Os01g0214600 – Os01g0214600 protein in Oryza sativa

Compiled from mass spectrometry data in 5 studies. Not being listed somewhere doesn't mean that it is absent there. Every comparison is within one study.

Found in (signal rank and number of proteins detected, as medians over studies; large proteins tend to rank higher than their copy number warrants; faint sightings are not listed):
* shoot: no. 1200 of 4300 (1 study)
* shoot (Oryza sativa with Rhizoctonia solani): no. 1200 of 4300 (1 study)
* leaf: no. 2200 of 7500 (3 studies, 1100 to 3900)
* seed: no. 2300 of 6000 (1 study)
* seedling: no. 2900 of 4200 (1 study)

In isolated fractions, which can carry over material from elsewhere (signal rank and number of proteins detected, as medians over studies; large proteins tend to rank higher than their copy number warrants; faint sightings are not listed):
* shoot, extracellular vesicles: no. 1000 of 3900 (1 study)

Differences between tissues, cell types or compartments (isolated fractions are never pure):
* seed vs leaf, in Oryza sativa: 2.4x lower (n=3)